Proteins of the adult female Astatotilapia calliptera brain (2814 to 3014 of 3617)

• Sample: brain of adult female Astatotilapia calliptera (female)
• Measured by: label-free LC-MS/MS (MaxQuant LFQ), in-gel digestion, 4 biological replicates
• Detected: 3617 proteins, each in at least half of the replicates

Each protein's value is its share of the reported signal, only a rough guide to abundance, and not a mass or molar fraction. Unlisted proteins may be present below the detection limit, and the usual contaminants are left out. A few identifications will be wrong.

2814. camsap1b – calmodulin regulated spectr [ENSACLP00000031730.1] [14 ppm]
2815. nceh1a – neutral cholesterol ester hy [ENSACLP00000009034.1] [14 ppm, detected in 3 of 4]
2816. daam1b – dishevelled associated activat [ENSACLP00000020361.1] [14 ppm]
2817. ric8a – synembryn-A-like [ENSACLP00000023429.1] [14 ppm]
2818. ENSACLP00000016369.1 [14 ppm, detected in 3 of 4]
2819. cpne5b – copine-8-like [ENSACLP00000010873.1] [14 ppm, detected in 3 of 4]
2820. armh3 – armadillo like helical domain co [ENSACLP00000028356.1] [14 ppm]
2821. DDX5 – probable ATP-dependent RNA helic [ENSACLP00000004651.1] [14 ppm, detected in 3 of 4]
2822. cfap126 – cilia and flagella associate [ENSACLP00000008758.1] [14 ppm, detected in 3 of 4]
2823. scg5 – secretogranin V [ENSACLP00000039670.1] [14 ppm, detected in 3 of 4]
2824. palm1a – paralemmin [ENSACLP00000029496.1] [14 ppm, detected in 3 of 4]
2825. coa3a – cytochrome c oxidase assembly fa [ENSACLP00000038844.1] [14 ppm]
2826. cntfr – ciliary neurotrophic factor rec [ENSACLP00000037997.1] [14 ppm]
2827. rab4b – RAB4B, member RAS oncogene fam [ENSACLP00000025848.1] [14 ppm]
2828. hsc70 – heat shock cognate 71 kDa prot [ENSACLP00000000340.1] [14 ppm, detected in 2 of 4]
2829. zgc:162989 – protein phosphatase 1 reg [ENSACLP00000004943.1] [14 ppm, detected in 3 of 4]
2830. map7d2a – MAP7 domain-containing prote [ENSACLP00000027503.1] [14 ppm]
2831. pcdh10a – protocadherin-10-like [ENSACLP00000019845.1] [14 ppm, detected in 3 of 4]
2832. snx27a – sorting nexin-27-like [ENSACLP00000014554.1] [14 ppm]
2833. irf2bp2a – interferon regulatory factor [ENSACLP00000034864.1] [14 ppm, detected in 3 of 4]
2834. vps53 – VPS53 subunit of GARP complex [ENSACLP00000032436.1] [14 ppm]
2835. sec63 – SEC63 homolog, protein transloc [ENSACLP00000014386.1] [14 ppm, detected in 3 of 4]
2836. napepld – N-acyl phosphatidylethanolam [ENSACLP00000039053.1] [14 ppm, detected in 2 of 4]
2837. eps15 – epidermal growth factor receptor [ENSACLP00000034552.1] [14 ppm]
2838. gpn1 – GPN-loop GTPase 1 [ENSACLP00000037955.1] [14 ppm, detected in 3 of 4]
2839. trip12 – thyroid hormone receptor int [ENSACLP00000009580.1] [14 ppm]
2840. ppifa – peptidylprolyl isomerase F [ENSACLP00000019300.1] [14 ppm, detected in 2 of 4]
2841. snap47 – synaptosome associated protei [ENSACLP00000025445.1] [14 ppm]
2842. abcd3a – ATP binding cassette subfamily [ENSACLP00000009059.1] [14 ppm, detected in 3 of 4]
2843. ENSACLP00000031003.1 – cytohesin 2 [14 ppm]
2844. dhodh – dihydroorotate dehydrogenase ( [ENSACLP00000037514.1] [14 ppm]
2845. gdpd1 – glycerophosphodiester phospho [ENSACLP00000010454.1] [14 ppm]
2846. ENSACLP00000026588.1 – DnaJ heat shock protein family (Hsp40) member B [14 ppm, detected in 3 of 4]
2847. ENSACLP00000016479.1 [14 ppm]
2848. COQ10A – coenzyme Q-binding protein COQ [ENSACLP00000034235.1] [14 ppm]
2849. prkab1a – protein kinase AMP-activated [ENSACLP00000038925.1] [14 ppm]
2850. pde6d – phosphodiesterase 6D [ENSACLP00000030499.1] [14 ppm]
2851. atcaya – caytaxin-like [ENSACLP00000032393.1] [14 ppm]
2852. grm8a – metabotropic glutamate recept [ENSACLP00000000602.1] [14 ppm, detected in 3 of 4]
2853. ENSACLP00000028659.1 – mitochondrial ubiquitin ligase activator of nfkb [14 ppm]
2854. rpz6 – rapunzel 6 [ENSACLP00000014291.1] [14 ppm]
2855. arl2 – ADP ribosylation factor like GT [ENSACLP00000031459.1] [14 ppm]
2856. ENSACLP00000004632.1 – ubiquitin-conjugating enzyme E2 R1-like [14 ppm]
2857. eif2b4 – eukaryotic translation initiat [ENSACLP00000017843.1] [13 ppm]
2858. GRM7 – glutamate metabotropic receptor [ENSACLP00000037369.1] [13 ppm, detected in 3 of 4]
2859. ENSACLP00000021475.1 [13 ppm, detected in 3 of 4]
2860. pycr3 – pyrroline-5-carboxylate reductas [ENSACLP00000036536.1] [13 ppm, detected in 3 of 4]
2861. gspt1l – eukaryotic peptide chain rele [ENSACLP00000017128.1] [13 ppm]
2862. atad1b – ATPase family AAA domain containin [ENSACLP00000024066.1] [13 ppm]
2863. rgma – repulsive guidance molecule BMP [ENSACLP00000031627.1] [13 ppm]
2864. mmgt1 – membrane magnesium transporter [ENSACLP00000034448.1] [13 ppm, detected in 3 of 4]
2865. sec22bb – vesicle-trafficking protein [ENSACLP00000033092.1] [13 ppm, detected in 3 of 4]
2866. hmbsb – hydroxymethylbilane synthase [ENSACLP00000026998.1] [13 ppm]
2867. vps16 – VPS16 core subunit of CORVET a [ENSACLP00000008006.1] [13 ppm, detected in 3 of 4]
2868. abi1a – abl interactor 1 [ENSACLP00000012137.1] [13 ppm]
2869. wdr17 – WD repeat domain 17 [ENSACLP00000007109.1] [13 ppm]
2870. herc4 – HECT and RLD domain containing [ENSACLP00000031029.1] [13 ppm]
2871. rpl18a – ribosomal protein L18a [ENSACLP00000012381.1] [13 ppm, detected in 2 of 4]
2872. ENSACLP00000014578.1 – ictacalcin-like [13 ppm, detected in 2 of 4]
2873. selenot1a – selenoprotein T, 1a [ENSACLP00000039955.1] [13 ppm, detected in 3 of 4]
2874. srsf5a – serine and arginine rich spli [ENSACLP00000040317.1] [13 ppm, detected in 2 of 4]
2875. AHCYL1 – S-adenosylhomocysteine hydrola [ENSACLP00000033352.1] [13 ppm, detected in 3 of 4]
2876. upp1 – uridine phosphorylase 1 [ENSACLP00000008264.1] [13 ppm, detected in 2 of 4]
2877. ENSACLP00000030938.1 – vascular cell adhesion molecule 1 [13 ppm]
2878. txndc9 – thioredoxin domain containing [ENSACLP00000002010.1] [13 ppm]
2879. cacng8a – voltage-dependent calcium cha [ENSACLP00000024095.1] [13 ppm, detected in 3 of 4]
2880. znrd2 – zinc ribbon domain containing [ENSACLP00000012699.1] [13 ppm]
2881. plppr3b – phospholipid phosphatase rela [ENSACLP00000029173.1] [13 ppm, detected in 2 of 4]
2882. pcdh1b – protocadherin 1b [ENSACLP00000024903.1] [13 ppm, detected in 3 of 4]
2883. map2k2b – dual specificity mitogen-act [ENSACLP00000003805.1] [13 ppm]
2884. hecw2a – E3 ubiquitin-protein ligase H [ENSACLP00000002125.1] [13 ppm, detected in 3 of 4]
2885. epn2 – epsin 2 [ENSACLP00000013355.1] [13 ppm]
2886. nrd1b – nardilysin convertase [ENSACLP00000031543.1] [13 ppm]
2887. agap2 – arf-GAP with GTPase, ANK repeat [ENSACLP00000023531.1] [13 ppm]
2888. ENSACLP00000004593.1 – butyrophilin subfamily 2 member A2-like [13 ppm]
2889. WDR47 – WD repeat-containing protein [ENSACLP00000038030.1] [13 ppm]
2890. mtm1 – myotubularin 1 [ENSACLP00000020558.1] [13 ppm]
2891. ENSACLP00000022077.1 – complement factor properdin [13 ppm, detected in 3 of 4]
2892. afmid – arylformamidase [ENSACLP00000028913.1] [13 ppm]
2893. nup93 – nucleoporin 93 [ENSACLP00000017051.1] [13 ppm, detected in 3 of 4]
2894. arih2 – ariadne RBR E3 ubiquitin prote [ENSACLP00000027398.1] [13 ppm, detected in 2 of 4]
2895. vps11 – VPS11 core subunit of CORVET an [ENSACLP00000006531.1] [13 ppm]
2896. raph1b – ras-associated and pleckstrin [ENSACLP00000041440.1] [13 ppm]
2897. ptprea – protein tyrosine phosphatase [ENSACLP00000004679.1] [13 ppm, detected in 3 of 4]
2898. mpp1 – membrane palmitoylated protein [ENSACLP00000012411.1] [13 ppm, detected in 3 of 4]
2899. ENSACLP00000035368.1 – von Willebrand factor A domain-containing prote [13 ppm, detected in 3 of 4]
2900. dlg1l – disks large homolog 1-like [ENSACLP00000033643.1] [13 ppm]
2901. dhx15 – DEAH-box helicase 15 [ENSACLP00000028608.1] [13 ppm, detected in 3 of 4]
2902. ENSACLP00000032982.1 – protein phosphatase 3 catalytic subunit alpha [13 ppm]
2903. lamp1b – lysosome-associated membrane [ENSACLP00000002743.1] [13 ppm, detected in 3 of 4]
2904. ptpro – protein tyrosine phosphatase [ENSACLP00000010222.1] [13 ppm]
2905. lysmd2 – LysM domain containing 2 [ENSACLP00000027748.1] [13 ppm]
2906. rbfox2 – RNA binding protein fox-1 homo [ENSACLP00000014287.1] [13 ppm]
2907. caprin1b – cell cycle associated prote [ENSACLP00000010894.1] [13 ppm]
2908. aacs – acetoacetyl-CoA synthetase [ENSACLP00000028580.1] [13 ppm, detected in 3 of 4]
2909. mylka – myosin, light chain kinase a [ENSACLP00000015147.1] [12 ppm]
2910. si:dkey-240h12.4 – death-associated pr [ENSACLP00000023042.1] [12 ppm, detected in 3 of 4]
2911. TNNI2 – troponin I, fast skeletal muscle- [ENSACLP00000002484.1] [12 ppm, detected in 2 of 4]
2912. galk1 – galactokinase 1 [ENSACLP00000003691.1] [12 ppm]
2913. afdna – afadin, adherens junction form [ENSACLP00000001671.1] [12 ppm]
2914. pam16 – mitochondrial import inner memb [ENSACLP00000041096.1] [12 ppm, detected in 3 of 4]
2915. snx30 – sorting nexin family member 30 [ENSACLP00000036550.1] [12 ppm, detected in 3 of 4]
2916. smpd3 – sphingomyelin phosphodiesterase 3 [ENSACLP00000005538.1] [12 ppm, detected in 3 of 4]
2917. vps25 – vacuolar protein sorting 25 homol [ENSACLP00000038728.1] [12 ppm]
2918. col1a1b – collagen, type I, alpha 1b [ENSACLP00000039222.1] [12 ppm, detected in 3 of 4]
2919. chchd2 – coiled-coil-helix-coiled-coil [ENSACLP00000029988.1] [12 ppm, detected in 3 of 4]
2920. ENSACLP00000025286.1 – CD81 antigen-like [12 ppm]
2921. pex19 – peroxisomal biogenesis factor 1 [ENSACLP00000007316.1] [12 ppm]
2922. YTHDF1 – YTH N6-methyladenosine RNA bin [ENSACLP00000037739.1] [12 ppm, detected in 3 of 4]
2923. rnf141 – ring finger protein 141 [ENSACLP00000032207.1] [12 ppm, detected in 3 of 4]
2924. exoc7 – exocyst complex component 7 [ENSACLP00000031691.1] [12 ppm]
2925. stx16 – syntaxin 16 [ENSACLP00000006812.1] [12 ppm]
2926. shoc2 – SHOC2 leucine rich repeat scaff [ENSACLP00000038047.1] [12 ppm]
2927. edil3a – EGF like repeats and discoid [ENSACLP00000007389.1] [12 ppm]
2928. uhrf1bp1l – UHRF1 binding protein 1 li [ENSACLP00000032490.1] [12 ppm]
2929. dcaf8 – DDB1 and CUL4 associated facto [ENSACLP00000014214.1] [12 ppm]
2930. gyg1b – glycogenin-1-like [ENSACLP00000040642.1] [12 ppm]
2931. rabif – RAB interacting factor [ENSACLP00000005943.1] [12 ppm]
2932. ankmy2a – ankyrin repeat and MYND doma [ENSACLP00000008046.1] [12 ppm, detected in 3 of 4]
2933. sec24a – SEC24 homolog A, COPII coat c [ENSACLP00000021639.1] [12 ppm]
2934. stard10 – StAR-related lipid transfer [ENSACLP00000011376.1] [12 ppm, detected in 3 of 4]
2935. plppr3a – phospholipid phosphatase-rel [ENSACLP00000010636.1] [12 ppm]
2936. ppp4cb – protein phosphatase 4 catalyti [ENSACLP00000006697.1] [12 ppm, detected in 3 of 4]
2937. mboat7 – membrane bound O-acyltransfe [ENSACLP00000031497.1] [12 ppm]
2938. exoc3 – exocyst complex component 3 [ENSACLP00000000868.1] [12 ppm]
2939. C11orf68 – chromosome 3 C11orf68 homolog [ENSACLP00000017794.1] [12 ppm, detected in 3 of 4]
2940. ugt1a1 – UDP glucuronosyltransferase 1 [ENSACLP00000032492.1] [12 ppm]
2941. b3glcta – beta 3-glucosyltransferase a [ENSACLP00000000670.1] [12 ppm, detected in 2 of 4]
2942. mdkb – midkine [ENSACLP00000032843.1] [12 ppm, detected in 3 of 4]
2943. ctps1a – CTP synthase 1 [ENSACLP00000010687.1] [12 ppm]
2944. ppp1r2 – protein phosphatase 1 regulat [ENSACLP00000039429.1] [12 ppm, detected in 3 of 4]
2945. nanp – N-acetylneuraminic acid phosphata [ENSACLP00000028159.1] [12 ppm, detected in 3 of 4]
2946. anxa2b – annexin A2 [ENSACLP00000037061.1] [12 ppm, detected in 3 of 4]
2947. pla2g6 – phospholipase A2 group VI [ENSACLP00000011170.1] [12 ppm, detected in 3 of 4]
2948. psmd10 – proteasome 26S subunit, non-A [ENSACLP00000036986.1] [12 ppm, detected in 3 of 4]
2949. osbp2 – oxysterol binding protein 2 [ENSACLP00000026516.1] [12 ppm]
2950. ENSACLP00000003941.1 – vacuolar protein sorting-associated protein 26B-li [12 ppm]
2951. stoml3b – erythrocyte band 7 integral [ENSACLP00000034160.1] [12 ppm, detected in 2 of 4]
2952. qsox1 – sulfhydryl oxidase 1-like [ENSACLP00000033262.1] [12 ppm, detected in 2 of 4]
2953. nfu1 – NFU1 iron-sulfur cluster scaff [ENSACLP00000013517.1] [12 ppm, detected in 3 of 4]
2954. cul4b – cullin 4B [ENSACLP00000002031.1] [12 ppm, detected in 3 of 4]
2955. PTK7 – protein tyrosine kinase 7 (inact [ENSACLP00000033314.1] [12 ppm, detected in 3 of 4]
2956. ddc – dopa decarboxylase [ENSACLP00000027111.1] [12 ppm]
2957. brsk2b – serine/threonine-protein kinase [ENSACLP00000005309.1] [12 ppm]
2958. si:ch211-195e19.1 – N-acetyltransfera [ENSACLP00000040192.1] [12 ppm]
2959. vwa8 – von Willebrand factor A domain co [ENSACLP00000016717.1] [12 ppm]
2960. lman1 – lectin, mannose binding 1 [ENSACLP00000006732.1] [12 ppm, detected in 3 of 4]
2961. nop58 – NOP58 ribonucleoprotein homolo [ENSACLP00000036883.1] [12 ppm, detected in 3 of 4]
2962. hsd17b8 – hydroxysteroid 17-beta dehydr [ENSACLP00000029161.1] [12 ppm]
2963. ELFN2 – extracellular leucine rich rep [ENSACLP00000005107.1] [12 ppm]
2964. ENSACLP00000018469.1 – prostaglandin reductase 1-like [12 ppm, detected in 3 of 4]
2965. dennd4b – DENN domain containing 4B [ENSACLP00000022105.1] [12 ppm, detected in 3 of 4]
2966. ENSACLP00000028556.1 [12 ppm, detected in 2 of 4]
2967. ankrd29 – ankyrin repeat domain 29 [ENSACLP00000021203.1] [12 ppm]
2968. pcyt1ba – phosphate cytidylyltransferas [ENSACLP00000034001.1] [12 ppm, detected in 3 of 4]
2969. dgkzb – diacylglycerol kinase zeta-like [ENSACLP00000032868.1] [12 ppm, detected in 3 of 4]
2970. stxbp3 – syntaxin binding protein 3 [ENSACLP00000039130.1] [12 ppm, detected in 2 of 4]
2971. coasy – Coenzyme A synthase [ENSACLP00000011105.1] [12 ppm]
2972. ncoa5 – nuclear receptor coactivator 5 [ENSACLP00000032272.1] [11 ppm, detected in 3 of 4]
2973. pvalb5 – parvalbumin beta-like [ENSACLP00000041553.1] [11 ppm, detected in 2 of 4]
2974. cygb2 – cytoglobin [ENSACLP00000005841.1] [11 ppm, detected in 2 of 4]
2975. dsc2l – desmocollin 1 [ENSACLP00000031983.1] [11 ppm]
2976. ciao1 – cytosolic iron-sulfur assembly [ENSACLP00000016365.1] [11 ppm, detected in 3 of 4]
2977. srsf2b – serine/arginine-rich splicing fa [ENSACLP00000026285.1] [11 ppm, detected in 3 of 4]
2978. aplp1 – amyloid beta precursor like p [ENSACLP00000000706.1] [11 ppm, detected in 3 of 4]
2979. si:dkey-26g8.5 – cathepsin La [ENSACLP00000007045.1] [11 ppm]
2980. chmp1a – charged multivesicular body prot [ENSACLP00000009642.1] [11 ppm, detected in 3 of 4]
2981. ptp4a2b – protein tyrosine phosphatase [ENSACLP00000003130.1] [11 ppm]
2982. rdh14b – retinol dehydrogenase 14-lik [ENSACLP00000037014.1] [11 ppm]
2983. RABGAP1L – RAB GTPase activating prote [ENSACLP00000019837.1] [11 ppm]
2984. luc7l3 – LUC7 like 3 pre-mRNA splicing [ENSACLP00000003710.1] [11 ppm, detected in 3 of 4]
2985. pak2a – serine/threonine-protein kina [ENSACLP00000008009.1] [11 ppm, detected in 3 of 4]
2986. trappc2l – trafficking protein particle [ENSACLP00000037144.1] [11 ppm, detected in 3 of 4]
2987. zgc:194209 – adipocyte plasma membra [ENSACLP00000040552.1] [11 ppm, detected in 3 of 4]
2988. mvb12ba – multivesicular body subunit 12B [ENSACLP00000015762.1] [11 ppm, detected in 3 of 4]
2989. trioa – trio Rho guanine nucleotide ex [ENSACLP00000021680.1] [11 ppm]
2990. kcnc1b – potassium voltage-gated channe [ENSACLP00000016999.1] [11 ppm]
2991. NHLRC3 – NHL repeat containing 3 [ENSACLP00000001694.1] [11 ppm, detected in 3 of 4]
2992. nnt2 – NAD(P) transhydrogenase, mitocho [ENSACLP00000024816.1] [11 ppm, detected in 3 of 4]
2993. ENSACLP00000007800.1 – uncharacterized LOC113010886 [11 ppm]
2994. lbr – lamin B receptor [ENSACLP00000026777.1] [11 ppm, detected in 3 of 4]
2995. lnpk – endoplasmic reticulum junction [ENSACLP00000039939.1] [11 ppm, detected in 3 of 4]
2996. ENSACLP00000040383.1 [11 ppm, detected in 2 of 4]
2997. ENSACLP00000025275.1 [11 ppm]
2998. babam2 – BRISC and BRCA1 A complex mem [ENSACLP00000038353.1] [11 ppm, detected in 3 of 4]
2999. CNOT9 – CCR4-NOT transcription comple [ENSACLP00000003163.1] [11 ppm]
3000. nck1b – NCK adaptor protein 1 [ENSACLP00000040621.1] [11 ppm]
3001. FRMD4A – FERM domain containing 4A [ENSACLP00000037556.1] [11 ppm]
3002. CEP170B – centrosomal protein of 170 k [ENSACLP00000023698.1] [11 ppm, detected in 3 of 4]
3003. ENSACLP00000023437.1 – tapasin-related protein-like [11 ppm, detected in 3 of 4]
3004. osbpl11 – oxysterol binding protein l [ENSACLP00000015146.1] [11 ppm, detected in 3 of 4]
3005. eif2b2 – eukaryotic translation initiati [ENSACLP00000019546.1] [11 ppm, detected in 3 of 4]
3006. ENSACLP00000008838.1 – cadherin-related family member 5-like [11 ppm]
3007. mtmr9 – myotubularin related protein 9 [ENSACLP00000017193.1] [11 ppm]
3008. ptprnb – protein tyrosine phosphatase [ENSACLP00000018372.1] [11 ppm, detected in 3 of 4]
3009. caprin1a – caprin-1-like [ENSACLP00000039672.1] [11 ppm, detected in 2 of 4]
3010. si:ch211-120g10.1 – butyrophilin subfam [ENSACLP00000011750.1] [11 ppm, detected in 3 of 4]
3011. ENSACLP00000015113.1 [11 ppm, detected in 2 of 4]
3012. chm – rab proteins geranylgeranyltrans [ENSACLP00000002929.1] [11 ppm, detected in 3 of 4]
3013. pkmb – pyruvate kinase M1/2b [ENSACLP00000010419.1] [11 ppm]
3014. si:ch73-42p12.2 – SLC35A4 upstream op [ENSACLP00000035794.1] [11 ppm, detected in 3 of 4]